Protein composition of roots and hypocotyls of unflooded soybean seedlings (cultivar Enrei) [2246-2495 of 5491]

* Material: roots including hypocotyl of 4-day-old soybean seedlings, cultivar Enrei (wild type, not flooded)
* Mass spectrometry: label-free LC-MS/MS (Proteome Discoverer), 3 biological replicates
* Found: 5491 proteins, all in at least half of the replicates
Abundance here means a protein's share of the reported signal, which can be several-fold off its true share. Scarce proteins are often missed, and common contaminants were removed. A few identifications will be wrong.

Rank	Gene name	Description	Amount (ppm)	Seen in
2246	GLYMA_U025900	PPM-type phosphatase domain-containing protein	38	3/3
2247	LOC100810467	PB1 domain-containing protein	38	3/3
2248	LOC100805156	CTLH domain-containing protein	38	3/3
2249	LOC100794160	ENTH domain-containing protein	38	3/3
2250	GLYMA_09G273300	Protein kinase domain-containing protein	38	3/3
2251	LOC100796049	Methyltransferase type 11 domain-containing protein	38	3/3
2252	LOC100784072	Alpha-galactosidase	38	3/3
2253	LOC100527886	Methyltransferase	38	3/3
2254	GLYMA_16G001700	Uncharacterized protein	38	3/3
2255	LOC100789772	O-fucosyltransferase family protein	38	3/3
2256	GLYMA_02G299400	FCP1 homology domain-containing protein	38	3/3
2257	LOC100805839	Fn3_like domain-containing protein	38	3/3
2258	LOC100819739	CCT-theta	37	3/3
2259	LOC100796064	OBG-type G domain-containing protein	37	3/3
2260	LOC100799931	Purple acid phosphatase	37	3/3
2261	LOC100789110	ENTH domain-containing protein	37	3/3
2262	GLYMA_10G243600	Aldo_ket_red domain-containing protein	37	3/3
2263	GLYMA_14G176600	Phospho-2-dehydro-3-deoxyheptonate aldolase	37	3/3
2264	LOC100792812	Tryptophan synthase	37	3/3
2265	CYP51	Peptidyl-prolyl cis-trans isomerase	37	3/3
2266	IF7GT5	Glycosyltransferase	37	3/3
2267	LOC100793134	VHS domain-containing protein	37	3/3
2268	LOC100785706	UspA domain-containing protein	37	3/3
2269	GLYMA_13G106200	RNA helicase	37	3/3
2270	C6TFM1	Cysteine proteinase	37	3/3
2271	LOC100784850	Trafficking protein particle complex II-specific subunit 120 homolog	37	3/3
2272	LOC100806656	AAA domain-containing protein	37	3/3
2273	LOC100795779	Lipase_3 domain-containing protein	37	3/3
2274	LOC100800947	Uncharacterized protein	37	3/3
2275	LOC100781584	2-hydroxyacyl-CoA lyase	37	3/3
2276	IQD17	DUF4005 domain-containing protein	36	3/3
2277	LOC100778716	Cysteine proteinase	36	2/3
2278	LOC100778070	Enhancer of mRNA-decapping protein 4 WD40 repeat region domain-containing protein	36	3/3
2279	LOC100170729	Peroxisomal 3-hydroxyisobutyryl-coenzyme A hydrolase	36	3/3
2280	LOC100780059	Golgi to ER traffic protein 4 homolog	36	3/3
2281	C6SY97	Mitochondrial pyruvate carrier	36	3/3
2282	GLYMA_20G150900	DUF3700 domain-containing protein	36	3/3
2283	LOC100786456	Tropinone reductase I	36	3/3
2284	LOC100793485	Eukaryotic translation initiation factor 3 subunit I	36	3/3
2285	LOC100499908	Uncharacterized protein	36	3/3
2286	LOC100787860	L-arabinokinase	36	3/3
2287	GLYMA_08G351900	Fe2OG dioxygenase domain-containing protein	36	3/3
2288	LOC100818755	ATP-dependent 6-phosphofructokinase	36	3/3
2289	LOC100788892	Protein kinase domain-containing protein	36	3/3
2290	LOC100799363	Reticulon-like protein	36	3/3
2291	LOC100778459	Uncharacterized protein	36	3/3
2292	LOC100793382	Uncharacterized protein	36	3/3
2293	LOC100819151	Isocitrate dehydrogenase	36	3/3
2294	C6T8H5	Tubulin gamma chain	36	3/3
2295	GLYMA_11G230000	Phosphoinositide phospholipase C	36	3/3
2296	LOC100802937	ALOG domain-containing protein	36	3/3
2297	GLYMA_02G160500	HMA domain-containing protein	36	3/3
2298	GF14A	SGF14a	36	3/3
2299	LOC100780778	ATP-synt_DE_N domain-containing protein	36	3/3
2300	LOC100778879	Polyadenylate-binding protein	36	3/3
2301	LOC100786073	Apyrase	36	3/3
2302	C6TA07	WD_REPEATS_REGION domain-containing protein	36	3/3
2303	LOC100778253	Epimerase domain-containing protein	36	3/3
2304	LOC100818483	6,7-dimethyl-8-ribityllumazine synthase	36	3/3
2305	LOC100788547	RWD domain-containing protein	36	3/3
2306	LOC100777522	Beta-adaptin-like protein	36	3/3
2307	GLYMA_12G079200	Uncharacterized protein	36	3/3
2308	LOC100783163	Polyadenylate-binding protein	36	3/3
2309	LOC100787805	H(+)-exporting diphosphatase	35	3/3
2310	GLYMA_05G057800	Bifunctional inhibitor/plant lipid transfer protein/seed storage helical domain-containing protein	35	3/3
2311	GLYMA_06G194900	Chlorophyll a-b binding protein, chloroplastic	35	3/3
2312	LOC100786604	Uncharacterized protein	35	3/3
2313	GLYMA_03G222100	Uncharacterized protein	35	3/3
2314	GLYMA_17G109500	Uncharacterized protein	35	3/3
2315	GSTL3	Lambda class glutathione S-transferase	35	3/3
2316	GLYMA_12G224800	Proton pump-interactor 1	35	3/3
2317	LOC100784533	DUF7733 domain-containing protein	35	3/3
2318	GLYMA_19G008100	Lipase_GDSL domain-containing protein	35	3/3
2319	LOC100789909	UDP-glucose 4,6-dehydratase	35	3/3
2320	GLYMA_07G002300	V-ATPase 69 kDa subunit	35	3/3
2321	LOC100797345	Peptidase A1 domain-containing protein	35	3/3
2322	LOC100789132	Proteasome assembly chaperone 1	35	3/3
2323	GLYMA_12G010300	Sec16 Sec23-binding domain-containing protein	35	3/3
2324	LOC100815246	PKS_ER domain-containing protein	35	3/3
2325	LOC100305813	UBC core domain-containing protein	35	3/3
2326	GLYMA_15G170200	Translation machinery-associated protein 22	35	3/3
2327	LOC100791692	Plasma membrane ATPase	35	3/3
2328	LOC100305543	PITH domain-containing protein	35	3/3
2329	LOC100781382	DUF3456 domain-containing protein	35	3/3
2330	LOC100785630	Protein disulfide-isomerase	35	3/3
2331	LOC100795651	Alpha-mannosidase	35	3/3
2332	LOC100809968	HP domain-containing protein	35	3/3
2333	LOC100787083	EF-hand domain-containing protein	35	3/3
2334	GLYMA_03G177400	Ribos_L4_asso_C domain-containing protein	35	3/3
2335	LOC100804602	C2 domain-containing protein	35	3/3
2336	LOC100776864	NAD(P)-bd_dom domain-containing protein	35	3/3
2337	LOC100806180	SERPIN domain-containing protein	35	3/3
2338	LOC100799852	Vps53_N domain-containing protein	35	3/3
2339	LOC100795105	Importin N-terminal domain-containing protein	35	3/3
2340	LOC100526873	NADH dehydrogenase [ubiquinone] iron-sulfur protein 4, mitochondrial	35	3/3
2341	LOC102663764	Methyltransf_2 domain-containing protein	35	3/3
2342	LOC100802215	Glycosyltransferase	35	3/3
2343	LOC100808905	Histone acetyltransferase	34	3/3
2344	GLYMA_14G211700	Hydroxyisourate hydrolase	34	3/3
2345	LOC100816312	Methyltransferase PMT26	34	3/3
2346	GLYMA_11G084200	GRIP domain-containing protein	34	3/3
2347	C6TAV3	eIF2B_5 domain-containing protein	34	3/3
2348	GLYMA_02G166300	FAD-binding PCMH-type domain-containing protein	34	3/3
2349	LOC100800029	PAP_fibrillin domain-containing protein	34	3/3
2350	PIP2-3	Uncharacterized protein	34	3/3
2351	LOC100804747	Lipid-binding serum glycoprotein C-terminal domain-containing protein	34	3/3
2352	LOC100800844	Malic enzyme	34	3/3
2353	GLYMA_02G013600	Proteasome subunit alpha type	34	3/3
2354	GLYMA_15G089300	Lipase_GDSL domain-containing protein	34	3/3
2355	LOC100814032	Mitochondrial adenine nucleotide transporter ADNT1	34	3/3
2356	LOC100816354	AAA domain-containing protein	34	3/3
2357	LOC100780618	ABC transporter B family member 19	34	3/3
2358	LOC100789754	Homoserine kinase	34	3/3
2359	LOC100783456	Conserved oligomeric Golgi complex subunit 1	34	3/3
2360	LOC100785169	Arf-GAP domain-containing protein	34	3/3
2361	LOC100819272	t-SNARE coiled-coil homology domain-containing protein	34	3/3
2362	C6TBA9	40S ribosomal protein S8	34	3/3
2363	GLYMA_14G061500	Uncharacterized protein	34	3/3
2364	C6SXK0	RRM domain-containing protein	34	3/3
2365	LOC100819593	COP9 signalosome complex subunit 4	34	3/3
2366	LOC100820273	Glycosyltransferase	34	3/3
2367	LOC100815850	Ribosomal_S7 domain-containing protein	34	3/3
2368	LOC100788576	Uncharacterized protein	34	3/3
2369	LOC100808837	NEDD8-activating enzyme E1 catalytic subunit	34	3/3
2370	LOC100306653	Uncharacterized protein	34	3/3
2371	LOC100799034	6-phosphogluconate dehydrogenase, decarboxylating	34	3/3
2372	LOC100779900	PCI domain-containing protein	34	3/3
2373	LOC100809343	Ribosomal_L6e_N domain-containing protein	33	3/3
2374	GLYMA_10G123200	LRRcap domain-containing protein	33	3/3
2375	GLYMA_12G141600	NADP-dependent oxidoreductase domain-containing protein	33	3/3
2376	GLYMA_14G001400	Exocyst complex component	33	3/3
2377	LOC100807623	Electron transfer flavoprotein-ubiquinone oxidoreductase	33	3/3
2378	LOC100777292	LysM domain-containing protein	33	3/3
2379	LOC100800526	Anthranilate phosphoribosyltransferase	33	3/3
2380	C6SYQ5	GLTP domain-containing protein	33	3/3
2381	LOC100804807	ABC-type xenobiotic transporter	33	3/3
2382	LOC100805369	SAICAR synthetase	33	3/3
2383	LOC100780410	TBCC domain-containing protein 1	33	3/3
2384	LOC100802802	Threonine dehydratase	33	3/3
2385	LOC100780015	Ricin B lectin domain-containing protein	33	3/3
2386	LOC100787663	Phosphopyruvate hydratase	33	3/3
2387	GLYMA_12G032500	HECT domain-containing protein	33	3/3
2388	C6T504	Aldedh domain-containing protein	33	3/3
2389	LOC100799223	Nicotinate phosphoribosyltransferase	33	3/3
2390	LOC100816539	Ig-like domain-containing protein	33	3/3
2391	LOC100785022	Methionine aminopeptidase	33	3/3
2392	LOC100791916	Heparanase-like protein 3	33	3/3
2393	LOC100779765	Cytochrome b5 heme-binding domain-containing protein	33	3/3
2394	LOC100806865	ABC transporter domain-containing protein	33	3/3
2395	CYP7	Peptidyl-prolyl cis-trans isomerase	33	3/3
2396	LOC100792055	NAD(P)-bd_dom domain-containing protein	33	3/3
2397	GLYMA_05G103600	Peroxidase	33	3/3
2398	C6SXA1	CS domain-containing protein	33	3/3
2399	LOC100791079	MIF4G domain-containing protein	32	3/3
2400	GLYMA_09G061000	Ribosomal protein L30 ferredoxin-like fold domain-containing protein	32	3/3
2401	LOC100801564	Malic enzyme	32	3/3
2402	LOC100814486	Phospholipase D	32	3/3
2403	SMT2-1	Methyltransferase	32	3/3
2404	GLYMA_02G165000	Pyruvate kinase C-terminal domain-containing protein	32	3/3
2405	LOC100813135	K Homology domain-containing protein	32	3/3
2406	LOC100793203	Flavin-containing monooxygenase	32	3/3
2407	LOC100795409	Transmembrane protein 214-A	32	3/3
2408	GLYMA_15G168700	Glutaredoxin domain-containing protein	32	3/3
2409	GLYMA_13G002500	ABC transporter domain-containing protein	32	3/3
2410	C6TED4	Ras-related protein RHN1	32	3/3
2411	LOC100820094	Uncharacterized protein	32	3/3
2412	LOC100784577	Beta-adaptin-like protein	32	3/3
2413	GLYMA_01G027300	MHD domain-containing protein	32	3/3
2414	GLYMA_05G055500	Elongation factor G, chloroplastic	32	3/3
2415	C6TLG8	Uncharacterized protein	32	3/3
2416	LOC100804134	Protein transport protein SEC23	32	3/3
2417	LOC100790016	Protein kinase domain-containing protein	32	3/3
2418	GLYMA_04G021600	Expansin	32	3/3
2419	GLYMA_05G156900	TOG domain-containing protein	32	3/3
2420	LOC100809667	Uncoupling protein	32	3/3
2421	LOC100799282	Peptidase S54 rhomboid domain-containing protein	32	3/3
2422	LOC100811750	Agmatine deiminase	32	3/3
2423	LOC100306092	Uncharacterized protein	32	3/3
2424	LOC100790904	Protein TIC 40, chloroplastic	32	3/3
2425	LOC100810829	Acyl-coenzyme A oxidase	32	3/3
2426	C6T225	Uncharacterized protein	32	3/3
2427	C6TJ33	C2H2-type domain-containing protein	32	3/3
2428	GLYMA_18G279800	PMR5N domain-containing protein	32	3/3
2429	LOC100803705	CNNM transmembrane domain-containing protein	32	3/3
2430	GLYMA_08G233300	Peptidase C14 caspase domain-containing protein	32	3/3
2431	LOC100811755	Glutamine cyclotransferase	32	3/3
2432	LOC100787009	NAD(P)-bd_dom domain-containing protein	32	3/3
2433	LOC100779559	RCC1-like domain-containing protein	32	3/3
2434	GLYMA_08G111000	Beta-galactosidase	32	3/3
2435	LOC102666284	Ribokinase	32	3/3
2436	LOC100805110	HABP4_PAI-RBP1 domain-containing protein	32	3/3
2437	LOC100796818	Peptidase A1 domain-containing protein	32	3/3
2438	GLYMA_01G245400	UVR domain-containing protein	32	3/3
2439	LOC100819012	HECT-type E3 ubiquitin transferase	32	3/3
2440	LOC100802057	AMMECR1 domain-containing protein	32	3/3
2441	LOC100807022	Cation-transporting ATPase	32	3/3
2442	LOC100802336	Clp R domain-containing protein	32	3/3
2443	LOC100815477	Lipoxygenase	32	3/3
2444	C6T863	CTP_transf_like domain-containing protein	32	3/3
2445	LOC100499870	NAD(P)H dehydrogenase (quinone)	32	3/3
2446	C6TDX4	Aldo_ket_red domain-containing protein	32	3/3
2447	LOC100812682	GrpE protein homolog	32	3/3
2448	LOC100305508	Uncharacterized protein	31	3/3
2449	LOC100810522	NADH dehydrogenase [ubiquinone] flavoprotein 1, mitochondrial	31	3/3
2450	LOC100777187	ER membrane protein complex subunit 10	31	3/3
2451	CYP35	Peptidylprolyl isomerase	31	3/3
2452	LOC100799992	AMP-binding domain-containing protein	31	3/3
2453	LOC100777821	RRM domain-containing protein	31	3/3
2454	LOC100800077	Uncharacterized protein	31	3/3
2455	LOC100819646	Uncharacterized protein	31	3/3
2456	LOC100527187	RRM domain-containing protein	31	3/3
2457	LOC100814036	Dipeptidylpeptidase IV N-terminal domain-containing protein	31	3/3
2458	LOC100788318	Monocopper oxidase-like protein SKU5	31	3/3
2459	LOC100807734	Endoplasmic reticulum vesicle transporter C-terminal domain-containing protein	31	3/3
2460	LOC100784963	LEA_2 domain-containing protein	31	3/3
2461	LOC100816316	RanBD1 domain-containing protein	31	3/3
2462	GLYMA_17G002400	4-diphosphocytidyl-2C-methyl-D-erythritol synthase	31	3/3
2463	LOC100781998	DUF7894 domain-containing protein	31	3/3
2464	LOC100791511	Peptidase A1 domain-containing protein	31	3/3
2465	LOC100809452	Glucose-6-phosphate isomerase	31	3/3
2466	LOC100817321	non-specific serine/threonine protein kinase	31	3/3
2467	LOC102662178	Protein kinase domain-containing protein	31	3/3
2468	LOC100779857	Acyl-activating enzyme 5, peroxisomal	31	3/3
2469	HrBP1	Harpin binding protein 1	31	3/3
2470	LOC100793045	NAD(P)H dehydrogenase (quinone)	31	3/3
2471	GLYMA_13G055400	Uncharacterized protein	31	3/3
2472	LOC100808237	K Homology domain-containing protein	31	3/3
2473	LOC100819759	Glycine-rich protein	31	3/3
2474	LOC100818892	Protein SWEETIE	31	3/3
2475	LOC100789869	O-phosphoserine phosphohydrolase	31	3/3
2476	LOC100785300	Methyltransferase type 11 domain-containing protein	31	3/3
2477	LOC100780028	GMC_OxRdtase_N domain-containing protein	31	3/3
2478	LOC100789561	60S ribosomal protein L12	31	3/3
2479	LOC100305932	Ferredoxin	31	3/3
2480	GLYMA_16G066200	Succinate dehydrogenase [ubiquinone] iron-sulfur subunit, mitochondrial	31	3/3
2481	C6TK57	Outer envelope pore protein 37, chloroplastic	31	3/3
2482	LOC100785850	Peptide N-acetyl-beta-D-glucosaminyl asparaginase amidase A N-terminal domain-containing protein	31	3/3
2483	GLYMA_14G223500	Catalase	30	3/3
2484	LOC100780000	TPR_REGION domain-containing protein	30	3/3
2485	LOC100776465	SHNi-TPR domain-containing protein	30	3/3
2486	LOC100794560	Ribosome-recycling factor, chloroplastic	30	3/3
2487	LOX10	Lipoxygenase	30	3/3
2488	LOC100811132	Glucosidase 2 subunit beta	30	3/3
2489	PM37	Seed maturation protein PM37	30	3/3
2490	LOC100819211	MHD domain-containing protein	30	3/3
2491	LOC100785506	galactinol--sucrose galactosyltransferase	30	3/3
2492	GLYMA_03G193800	IU_nuc_hydro domain-containing protein	30	3/3
2493	C6TFH1	Uncharacterized protein	30	3/3
2494	LOC100806647	Alpha-mannosidase	30	3/3
2495	LOC100808498	Importin subunit alpha	30	3/3